TG 22:6_36:4

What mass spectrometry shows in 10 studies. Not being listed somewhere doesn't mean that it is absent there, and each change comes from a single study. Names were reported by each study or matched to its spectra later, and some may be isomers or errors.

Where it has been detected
liver (Mus musculus)  3 studies
blood plasma (Homo sapiens)  2 studies
blood serum (Homo sapiens)  1 study
A549 cells (Homo sapiens)  1 study
liver tumor (Mus musculus)  1 study
blood plasma (Mus musculus)  1 study
brain (Mus musculus)  1 study

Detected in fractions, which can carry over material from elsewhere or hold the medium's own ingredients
SH-SY5Y cells, endolysosomes (Homo sapiens)  1 study

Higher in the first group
streptozotocin-induced diabetes (16 weeks) vs non-diabetic vehicle [blood plasma of adult male FVB/NJ mice]: 5.6-fold (n=6)
TLR2 ligand (48 h) vs no ligand, both preloaded with acetylated LDL [bone marrow-derived macrophages from male C57BL/6J mice]: 1.7-fold (n=4)
TLR3 ligand (48 h) vs no ligand, both preloaded with acetylated LDL [bone marrow-derived macrophages from male C57BL/6J mice]: 5.7-fold (n=4)
TLR4 ligand (48 h) vs no ligand, both preloaded with acetylated LDL [bone marrow-derived macrophages from male C57BL/6J mice]: 15-fold (n=4)
TLR7 ligand (48 h) vs no ligand, both preloaded with acetylated LDL [bone marrow-derived macrophages from male C57BL/6J mice]: 12-fold (n=4)
TLR9 ligand (48 h) vs no ligand, both preloaded with acetylated LDL [bone marrow-derived macrophages from male C57BL/6J mice]: 1.9-fold (n=4)
high fat diet vs control diet, both PBS injected [liver of adult male C57BL/6N mice]: 4.9-fold (n=4)

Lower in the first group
chronic 10% CCl4 vs olive oil control [liver of adult male mice]: 2.6-fold (n=6)